# Danio rerio rbp5 Retinol-binding protein 1a, cellular

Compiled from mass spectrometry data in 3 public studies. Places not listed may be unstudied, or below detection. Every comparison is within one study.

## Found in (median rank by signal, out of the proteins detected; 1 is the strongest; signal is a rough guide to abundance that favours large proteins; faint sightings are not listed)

- eye  rank 490 of 2700 (1 study)
- liver  rank 2200 of 5200 (1 study)
- larval trunk  rank 3900 of 6800 (1 study)